Enoyl-CoA hydratase/isomerase family protein (PP_1412), Pseudomonas putida

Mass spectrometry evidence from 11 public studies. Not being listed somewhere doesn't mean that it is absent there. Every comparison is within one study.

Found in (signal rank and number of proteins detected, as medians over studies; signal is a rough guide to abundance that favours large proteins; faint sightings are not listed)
  cultured cells; rank 1100 of 2100 (11 studies, middle half 930 to 1400)

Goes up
  engineered Pseudomonas putida KT2440 strain 2162 cells; fleQ deletion vs parent strain: 2.2× (n=4)
  Pseudomonas putida KT2440 wild-type strain cultures; acetate vs glucose as carbon source: 4.2× (n=3)
  Pseudomonas putida KT2440 wild-type cells carrying plasmid pTE518; 0.5 g/L isoprenol vs glucose: 2.1× (n=2)
  Pseudomonas putida KT2440 wild-type cells carrying plasmid pTE518; 1 g/L isoprenol vs glucose: 2× (n=2)
  Pseudomonas putida KT2440 wild-type cells carrying plasmid pTE518; 2 g/L isoprenol vs glucose: 1.6× (n=2)
  Pseudomonas putida KT2440 engineered strain 2595; 24 h vs 8 h in deepwell plates: 1.9× (n=3); this study has 2 more such comparisons